Streptomyces coelicolor SCO5864 (DUF4193 domain-containing protein)

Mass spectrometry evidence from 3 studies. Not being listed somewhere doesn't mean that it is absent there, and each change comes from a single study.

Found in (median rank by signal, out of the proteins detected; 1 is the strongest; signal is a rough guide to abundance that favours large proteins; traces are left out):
- cultured cells — #1000 of 2000 (3 studies, 550 to 1400)

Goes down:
- strain 2H1I vs wild type — Streptomyces coelicolor colonies grown on SFM agar — 15× (n=3)
- strain 8H1B vs wild type — Streptomyces coelicolor colonies grown on SFM agar — 9× (n=3)
- strain 9H1A vs wild type — Streptomyces coelicolor colonies grown on SFM agar — 14× (n=3)
- strain 9H1B vs wild type — Streptomyces coelicolor colonies grown on SFM agar — 7.7× (n=3)